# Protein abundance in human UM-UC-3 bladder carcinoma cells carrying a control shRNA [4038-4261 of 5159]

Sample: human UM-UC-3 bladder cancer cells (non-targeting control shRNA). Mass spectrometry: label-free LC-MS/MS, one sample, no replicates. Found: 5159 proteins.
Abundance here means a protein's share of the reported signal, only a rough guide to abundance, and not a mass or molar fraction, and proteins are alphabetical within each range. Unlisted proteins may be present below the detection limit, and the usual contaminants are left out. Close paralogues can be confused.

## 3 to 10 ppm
Gene	Accession
ABHD16A	O95870
ACTR8	Q9H981
ADAM17	P78536
AFF4	Q9UHB7
AGTRAP	Q6RW13
AHCYL2	Q96HN2
AIDA	Q96BJ3
AKAP1	Q92667
AKAP17A	Q02040
ALAD	P13716
ALG1	Q9BT22
ALG6	Q9Y672
ALKBH2	Q6NS38
ANAPC10	Q9UM13
ANAPC5	Q9UJX4
ANO10	Q9NW15
APC	P25054
ASF1A	Q9Y294
ATG101	Q9BSB4
ATP6V0A2	Q9Y487
BCAS3	Q9H6U6
BCL9L	Q86UU0
BLTP3B	A0JNW5
C15orf61	A6NNL5
C1orf50	Q9BV19
C2CD5	Q86YS7
C5orf22	Q49AR2
CA12	O43570
CALCOCO2	Q13137
CAMK4	Q16566
CASK	O14936
CASP4	P49662
CBR3	O75828
CCDC93	Q567U6
CCZ1B	P86790
CD109	Q6YHK3
CD99	P14209
CDH2	P19022
CHD3	Q12873
CHML	P26374
CHTF18	Q8WVB6
CLK3	P49761
COA1	Q9GZY4
COX17	Q14061
CTU1	Q7Z7A3
CXorf38	Q8TB03
CXXC1	Q9P0U4
CYTH2	Q99418
DCAF8	Q5TAQ9
DEGS1	O15121
DNAJC1	Q96KC8
DNAJC19	Q96DA6
DNASE2	O00115
DPH7	Q9BTV6
DTNBP1	Q96EV8
DYNC2H1	Q8NCM8
EEF1AKMT4	P0DPD7
ERGIC2	Q96RQ1
FAHD1	Q6P587
FAM120B	Q96EK7
FAM168A	Q92567
FAM169A	Q9Y6X4
FAM83G	A6ND36
FBXO3	Q9UK99
FBXW11	Q9UKB1
FHIP2A	Q5W0V3
FKBP15	Q5T1M5
FLAD1	Q8NFF5
FLOT2	Q14254
FMC1	Q96HJ9
FMNL1	O95466
FN3KRP	Q9HA64
FNBP4	Q8N3X1
FOXK2	Q01167
FRA10AC1	Q70Z53
GALNT16	Q8N428
GCC2	Q8IWJ2
GEMIN7	Q9H840
GEMIN8	Q9NWZ8
GJC1	P36383
GK3	Q14409
GNB1L	Q9BYB4
GNPAT	O15228
GPAT3	Q53EU6
GPX4	P36969
GRK2	P25098
GTF2H1	P32780
GUSB	P08236
GXYLT1	Q4G148
H2AC25	Q7L7L0
HINT3	Q9NQE9
HIP1	O00291
HPS6	Q86YV9
HSCB	Q8IWL3
HSPA13	P48723
IAH1	Q2TAA2
ID3	Q02535
IFRD2	Q12894
ISOC2	Q96AB3
ITM2B	Q9Y287
JAK1	P23458
JAM3	Q9BX67
KCTD12	Q96CX2
KCTD15	Q96SI1
KNOP1	Q1ED39
LACTB	P83111
LAMTOR2	Q9Y2Q5
LDLR	P01130
LENG8	Q96PV6
LMAN2L	Q9H0V9
LPCAT2	Q7L5N7
LRBA	P50851
LRCH1	Q9Y2L9
LRSAM1	Q6UWE0
MAGED2	Q9UNF1
MALT1	Q9UDY8
MARCHF6	O60337
MBD2	Q9UBB5
MCL1	Q07820
MCM3AP	O60318
MCUR1	Q96AQ8
MECP2	P51608
MED14	O60244
MED15	Q96RN5
MED24	O75448
MED31	Q9Y3C7
MFSD1	Q9H3U5
MGAT2	Q10469
MIEF1	L0R8F8
MIGA1	Q8NAN2
MLKL	Q8NB16
MPC2	O95563
MPDZ	O75970
MT-ND1	P03886
MYCBP2	O75592
MYH7	P12883
NAGA	P17050
NBEAL1	Q6ZS30
NFIA	Q12857
NFXL1	Q6ZNB6
NGLY1	Q96IV0
NME7	Q9Y5B8
NOL8	Q76FK4
NQO2	P16083
NRF1	Q16656
NSUN4	Q96CB9
NUB1	Q9Y5A7
NUBP2	Q9Y5Y2
NUMBL	Q9Y6R0
OCLN	Q16625
PCK2	Q16822
PDLIM2	Q96JY6
PDZD11	Q5EBL8
PHF10	Q8WUB8
PI4KB	Q9UBF8
PIGO	Q8TEQ8
PIK3C2A	O00443
PIP4P2	Q8N4L2
PLGRKT	Q9HBL7
PLIN2	Q99541
PLXNB2	O15031
POLR3F	Q9H1D9
POU2F1	P14859
PPFIA2	O75334
PPIE	Q9UNP9
PROCR	Q9UNN8
PSMB10	P40306
PTCD1	O75127
PTPN14	Q15678
PVR	P15151
QRSL1	Q9H0R6
RAD54B	Q9Y620
RAMAC	Q9BTL3
RFX1	P22670
RMND5A	Q9H871
RNF169	Q8NCN4
ROCK1	Q13464
RP2	O75695
RPP14	O95059
SAMD9	Q5K651
SC5D	O75845
SEC24D	O94855
SERINC3	Q13530
SFR1	Q86XK3
SKP2	Q13309
SLC35F2	Q8IXU6
SLC52A2	Q9HAB3
SLC9A6	Q92581
SMAP	O00193
SPC25	Q9HBM1
SPOUT1	Q5T280
SPRY4	Q9C004
SRSF4	Q08170
STAT5B	P51692
STIM1	Q13586
STK10	O94804
STK26	Q9P289
STK38	Q15208
SZRD1	Q7Z422
TAP1	Q03518
TASOR2	Q5VWN6
TBC1D13	Q9NVG8
TCF20	Q9UGU0
TDP1	Q9NUW8
TENT4B	Q8NDF8
TFB1M	Q8WVM0
TFPI	P10646
TMCC3	Q9ULS5
TMED1	Q13445
TMEM106B	Q9NUM4
TMEM181	Q9P2C4
TNPO2	O14787
TSEN2	Q8NCE0
TSPAN4	O14817
TXNDC15	Q96J42
UBAC1	Q9BSL1
UBP1	Q9NZI7
USP28	Q96RU2
VPS37A	Q8NEZ2
VPS50	Q96JG6
XPNPEP3	Q9NQH7
ZC3H7B	Q9UGR2
ZZEF1	O43149
ZZZ3	Q8IYH5